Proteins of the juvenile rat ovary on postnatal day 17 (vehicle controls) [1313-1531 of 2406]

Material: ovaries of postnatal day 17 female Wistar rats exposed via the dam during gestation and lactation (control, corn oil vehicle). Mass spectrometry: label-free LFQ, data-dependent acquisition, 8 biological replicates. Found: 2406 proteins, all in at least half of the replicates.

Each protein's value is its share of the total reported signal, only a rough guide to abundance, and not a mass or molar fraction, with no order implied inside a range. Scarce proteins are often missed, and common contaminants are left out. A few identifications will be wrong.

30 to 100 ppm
Short-chain specific acyl-CoA dehydrogenase, mitochondrial (Acads) [P15651]; Acyl-CoA thioesterase 9 (Acot9) [Q5U2X8]; Alpha-centractin (Actr1a) [P85515]; Adenosine deaminase (Ada) [Q920P6]; ADP-dependent glucokinase (Adpgk) [G3V784]; ADP-ribosylhydrolase ARH3 (Adprs) [B0K017]; Proteasomal ubiquitin receptor ADRM1 (Adrm1) [Q9JMB5]; N(4)-(Beta-N-acetylglucosaminyl)-L-asparaginase (Aga) [P30919]; Acylglycerol kinase, mitochondrial (Agk) [D3Z9L0]; 1,5-anhydro-D-fructose reductase (Akr1e2) [Q5U1Y4]; RAC-alpha serine/threonine-protein kinase (Akt1) [P47196]; Cytosolic 10-formyltetrahydrofolate dehydrogenase (Aldh1l1) [P28037]; Delta-1-pyrroline-5-carboxylate dehydrogenase, mitochondrial (Aldh4a1) [P0C2X9]; Rabankyrin-5 (Ankfy1) [D4A1J6]; AP-2 complex subunit alpha (Ap2a1) [D3ZUY8]; Serum amyloid P-component (Apcs) [P23680]; MICOS complex subunit (Apoo) [M0R7G4].
ADP-ribosylation factor 4 (Arf4) [P61751]; Arginase-2, mitochondrial (Arg2) [O08701]; Activating signal cointegrator 1 complex subunit 3 (Ascc3) [F1LPQ2]; Asparagine synthetase [glutamine-hydrolyzing] (Asns) [P49088]; Ataxin-10 (Atxn10) [Q9ER24]; Atxn2l protein (Atxn2l) [B3DMA1]; 2-oxoisovalerate dehydrogenase subunit alpha, mitochondrial (Bckdha) [P11960]; 2-oxoisovalerate dehydrogenase subunit beta, mitochondrial (Bckdhb) [P35738]; Protein BUD31 homolog (Bud31) [O70454]; Calcium binding protein 39 (Cab39) [D3ZJ77]; Calpain-1 catalytic subunit (Capn1) [P97571]; Histone-arginine methyltransferase CARM1 (Carm1) [Q4AE70]; Caspase-6 (Casp6) [O35397]; Cyclin-dependent kinase 4 (Cdk4) [P35426]; Protein CDV3 homolog (Cdv3) [Q5XIM5]; Chromatin target of PRMT1 protein (Chtop) [Q498T2]; Anamorsin (Ciapin1) [Q5XID1].
Cytoskeleton-associated protein 5 (Ckap5) [F1M949]; Clathrin light chain A (Clta) [P08081]; Clustered mitochondria protein homolog (Cluh) [D3ZKG9]; CCR4-NOT transcription complex subunit 10 (Cnot10) [Q5XIA4]; CCR4-NOT transcription complex subunit 2 (Cnot2) [Q5PPJ8]; Collagen alpha-1(V) chain (Col5a1) [Q9JI03]; Colgalt1 [B1H282]; Catechol O-methyltransferase (Comt) [P22734]; Catechol-O-methyltransferase domain containing 1 (Comtd1) [D3ZM21]; Coronin-7 (Coro7) [O35828]; Cytochrome c oxidase subunit 5B, mitochondrial (Cox5b) [P12075]; Copine 3 (Cpne3) [D3ZLA3]; Oxygen-dependent coproporphyrinogen-III oxidase, mitochondrial (Cpox) [Q3B7D0]; Cysteine-rich protein 2 (Crip2) [P36201]; Crk-like protein (Crkl) [Q5U2U2]; Quinone oxidoreductase (Cryz) [Q6AYT0]; Casein kinase I isoform alpha (Csnk1a1) [P97633].
Casein kinase II subunit beta (Csnk2b) [P67874]; Cysteine and glycine-rich protein 2 (Csrp2) [Q62908]; Pro-cathepsin H (Ctsh) [P00786]; Procathepsin L (Ctsl) [P07154]; Cullin-3 (Cul3) [B5DF89]; CWF19-like protein 1 (Cwf19l1) [D3Z863]; Cytochrome b5 type B (Cyb5b) [P04166]; Cytoplasmic FMR1-interacting protein (Cyfip1) [D4A8H8]; Drebrin-like protein (Dbnl) [Q9JHL4]; Aromatic-L-amino-acid decarboxylase (Ddc) [P14173]; Dehydrogenase/reductase SDR family member 1 (Dhrs1) [Q6AXY8]; DnaJ homolog subfamily B member 11 (Dnajb11) [Q6TUG0]; Dnajc11 [B1WBY5]; DnaJ homolog subfamily C member 9 (Dnajc9) [A8QIC3]; Enoyl-CoA delta isomerase 2 (Eci3) [Q5M884]; Eukaryotic translation initiation factor 1A (Eif1a) [Q6VV72]; Eif4e2 [F1M470].
Eif4g2 [F1LN59]; Elongator complex protein 3 (Elp3) [D4ACM1]; ER membrane protein complex subunit 1 (Emc1) [D4A994]; ER membrane protein complex subunit 2 (Emc2) [B0BNG0]; Echinoderm microtubule-associated protein-like 4 (Eml4) [F1LT71]; Enolase-phosphatase E1 (Enoph1) [Q5PPH0]; Bifunctional epoxide hydrolase 2 (Ephx2) [P80299]; Extended synaptotagmin-1 (Esyt1) [Q9Z1X1]; Electron transfer flavoprotein-ubiquinone oxidoreductase, mitochondrial (Etfdh) [Q6UPE1]; Fumarylacetoacetase (Fah) [P25093]; Protein FAM98A (Fam98a) [Q5FWT1]; FERM, ARHGEF and pleckstrin domain-containing protein 1 (Farp1) [F1LYQ8]; Fibrillin-2 (Fbn2) [F1M5Q4]; F-box only protein 6 (Fbxo6) [Q923V4]; Flap endonuclease 1 (Fen1) [Q5XIP6]; Four and a half LIM domains protein 1 (Fhl1) [Q9WUH4]; Fkbp5 [Q5U2T9].
Forkhead box protein O1 (Foxo1) [G3V7R4]; G6pc [A0A096MK74]; N-acetylgalactosamine kinase (Galk2) [Q5XIG6]; GATA zinc finger domain containing 2B (Gatad2b) [Q4V8E1]; Gbe1 [A0A096MIX1]; Guanylate-binding protein 2 (Gbp2) [Q63663]; Alpha-galactosidase (Gla) [D3ZJF9]; Glyoxalase domain-containing protein 4 (Glod4) [Q5I0D1]; Guanine nucleotide-binding protein G(i) subunit alpha-2 (Gnai2) [P04897]; Glycerol-3-phosphate dehydrogenase, mitochondrial (Gpd2) [P35571]; Gephyrin (Gphn) [Q03555]; Glutathione reductase (Gsr) [P70619]; Haloacid dehalogenase-like hydrolase domain-containing protein 2 (Hdhd2) [Q6AYR6]; 3-hydroxyisobutyryl-CoA hydrolase, mitochondrial (Hibch) [Q5XIE6]; High mobility group protein B3 (Hmgb3) [B0BN99]; Hippocalcin-like protein 1 (Hpcal1) [P62749]; Isocitrate dehydrogenase [NAD] subunit beta, mitochondrial (Idh3B) [Q68FX0].
Isopentenyl-diphosphate Delta-isomerase 1 (Idi1) [O35760]; Insulin-like growth factor binding protein 7 (Igfbp7) [F1M9B2]; Integrin subunit alpha 6 (Itga6) [G3V667]; Junction plakoglobin (Jup) [Q6P0K8]; KH domain-containing protein 3 (Khdc3) [D3ZVV1]; Importin subunit alpha (Kpna2) [Q6P6T9]; Laminin subunit beta-2 (Lamb2) [P15800]; Lysosome-associated membrane glycoprotein 2 (Lamp2) [P17046]; LIM and SH3 domain protein 1 (Lasp1) [Q99MZ8]; Leucine carboxyl methyltransferase 1 (Lcmt1) [Q6P4Z6]; Lymphocyte cytosolic protein 1 (Lcp1) [Q5XI38]; Lamin B2 (Lmnb2) [D3ZLC1]; LOC501282 [M0R3V4]; T-kininogen 1 (Map1) [P01048]; Microtubule-associated protein 1B (Map1b) [P15205]; Myristoylated alanine-rich C-kinase substrate (Marcks) [P30009]; Methyl-CpG binding domain protein 3 (Mbd3) [F7EY92].
Methylcrotonoyl-CoA carboxylase beta chain, mitochondrial (Mccc2) [Q5XIT9]; DNA replication licensing factor MCM5 (Mcm5) [E9PTS4]; Malignant T-cell-amplified sequence 1 (Mcts1) [Q4G009]; Mediator of RNA polymerase II transcription subunit 25 (Med25) [D3ZJW8]; Protein MEMO1 (Memo1) [Q4QQR9]; Mta3 [D3ZPH3]; S-methyl-5-thioadenosine phosphorylase (Mtap) [Q7TP15]; Mitochondrial amidoxime reducing component 2 (Mtarc2) [O88994]; N(alpha)-acetyltransferase 15, NatA auxiliary subunit (Naa15) [D3ZD89]; Alpha-soluble NSF attachment protein (Napa) [P54921]; Nck-associated protein 1 (Nckap1) [P55161]; Nicastrin (Ncstn) [Q8CGU6]; NADH dehydrogenase [ubiquinone] 1 alpha subcomplex subunit 12 (Ndufa12) [F1LXA0]; NADH dehydrogenase [ubiquinone] 1 alpha subcomplex subunit 5 (Ndufa5) [Q63362]; NADH dehydrogenase [ubiquinone] flavoprotein 2, mitochondrial (Ndufv2) [P19234]; NADH:ubiquinone oxidoreductase subunit V3 (Ndufv3) [G3V644]; Nuclear factor 1 (Nfix) [F2Z3R4].
Nuclear transcription factor Y subunit gamma (Nfyc) [Q62725]; Nhp2 [B1WC56]; Nucleolar protein 6 (Nol6) [A0A096MKG2]; Nucleolar protein 58 (Nop58) [Q9QZ86]; Bis(5'-nucleosyl)-tetraphosphatase [asymmetrical] (Nudt2) [Q6PEC0]; ADP-sugar pyrophosphatase (Nudt5) [Q6AY63]; Nuclear pore complex protein Nup133 (Nup133) [D3Z8B2]; Nucleoporin 205 (Nup205) [D4A7R3]; OCIA domain-containing protein 1 (Ociad1) [Q5XIG4]; UDP-N-acetylglucosamine--peptide N-acetylglucosaminyltransferase 110 kDa subunit (Ogt) [P56558]; tRNA N6-adenosine threonylcarbamoyltransferase (Osgep) [Q9WVS2]; Protein-L-isoaspartate(D-aspartate) O-methyltransferase (Pcmt1) [P22062]; Protein RRP5 homolog (Pdcd11) [D3ZNI3]; Programmed cell death protein 6 (Pdcd6) [G3V7W1]; Peflin (Pef1) [Q641Z8]; Prefoldin subunit 2 (Pfdn2) [B0BN18]; Prefoldin subunit 5 (Pfdn5) [B5DFN4].
Prefoldin subunit 6 (Pfdn6) [Q6MGC4]; Phosphatidylinositol transfer protein alpha isoform (Pitpna) [P16446]; Perilipin (Plin2) [Q5U2U5]; Procollagen-lysine,2-oxoglutarate 5-dioxygenase 1 (Plod1) [Q63321]; Protein O-glucosyltransferase 1 (Poglut1) [G3V9D0]; Protein phosphatase 1 regulatory subunit 14B (Ppp1r14b) [Q8K3F3]; cAMP-dependent protein kinase catalytic subunit beta (Prkacb) [P68182]; Phosphoribosyl pyrophosphate synthase-associated protein 2 (Prpsap2) [O08618]; Phosphoserine aminotransferase (Psat1) [E9PSV5]; Psmd4 [O88321]; Proteasome assembly chaperone 1 (Psmg1) [D4AAH6]; Paraspeckle component 1 (Pspc1) [Q4KLH4]; Tyrosine-protein phosphatase non-receptor type 9 (Ptpn9) [Q641Z2]; Transcriptional regulator protein Pur-beta (Purb) [Q68A21]; Pyridine nucleotide-disulfide oxidoreductase domain-containing protein 2 (Pyroxd2) [Q68FT3]; Ester hydrolase C11orf54 homolog (Q5U2Q3); Glutamine-rich 1 (Qrich1) [F1M4M7].
Rad21 [Q4KLH7]; RNA-binding protein 15 (Rbm15) [M0R3Z8]; RNA-binding protein with multiple splicing (Rbpms) [A0A8I6G705]; Reticulocalbin-2 (Rcn2) [Q62703]; Replication protein A3 (Rpa3) [D4A845]; ribulose-phosphate 3-epimerase (Rpe) [Q3MIF0]; Ribosomal protein S6 kinase (Rps6ka3) [D3Z8E0]; Sorting and assembly machinery component 50 homolog (Samm50) [Q6AXV4]; SAP domain-containing ribonucleoprotein (Sarnp) [Q498U4]; Glia-derived nexin (Serpine2) [P07092]; Serine (Or cysteine) peptidase inhibitor, clade F, member 1 (Serpinf1) [Q80ZA3]; Swi5-dependent recombination DNA repair protein 1 homolog (Sfr1) [Q6TXG9]; Nucleotide exchange factor SIL1 (Sil1) [Q6P6S4]; Mitochondrial adenyl nucleotide antiporter SLC25A24 (Slc25a24) [B1WC67]; long-chain-fatty-acid--CoA ligase (Slc27a3) [D3ZJA9]; U5 small nuclear ribonucleoprotein 40 kDa protein (Snrnp40) [D4A944]; Sorting nexin-1 (Snx1) [Q99N27].
Sorting nexin 12 (Snx12) [D4A719]; Sorting nexin-3 (Snx3) [Q5U211]; Sorting nexin (Snx6) [B5DEY8]; Sorbitol dehydrogenase (Sord) [P27867]; Sepiapterin reductase (Spr) [P18297]; Serine/arginine-rich splicing factor 10 (Srsf10) [Q4KM38]; Single-stranded DNA-binding protein, mitochondrial (Ssbp1) [P28042]; Stathmin (Stmn1) [P13668]; Protein SGT1 homolog (Sugt1) [B0BN85]; DNA repair protein SWI5 homolog (Swi5) [Q63ZV7]; Transcription elongation factor A protein 1 (Tcea1) [Q4KLL0]; RCG52996, isoform CRA_a (Tfg) [Q6AYR1]; Thbs1 [M0R979]; THUMP domain-containing protein 1 (Thumpd1) [Q5M943]; Mitochondrial import inner membrane translocase subunit TIM50 (Timm50) [D3ZJX5]; TIP41-like protein (Tiprl) [A2VCX1]; Transmembrane emp24 domain-containing protein 7 (Tmed7) [D3ZTX0].
non-specific serine/threonine protein kinase (Tp53rkb) [D3ZCD7]; Tropomyosin alpha-3 chain (Tpm3) [Q63610]; Multifunctional methyltransferase subunit TRM112-like protein (Trmt112) [B2RYS9]; Translin-associated protein X (Tsnax) [Q9JHB5]; Ube2m [D3ZNQ6]; Ubiquilin 2 (Ubqln2) [D4AA63]; UBX domain-containing protein 4 (Ubxn4) [Q5HZY0]; Ubiquitin-fold modifier 1 (Ufm1) [Q5BJP3]; General vesicular transport factor p115 (Uso1) [P41542]; Utrophin (Utrn) [G3V7L1]; Valine--tRNA ligase, mitochondrial (Vars2) [Q6MG21]; G-protein coupled receptors family 3 profile domain-containing protein (Vom2r57) [D3ZME2]; Actin-binding protein WASF1 (Wasf1) [Q5BJU7]; WD repeat-containing protein 5 (Wdr5) [Q498M4]; Zinc finger, BED-type containing 3 (Zbed3) [Q4V7E3].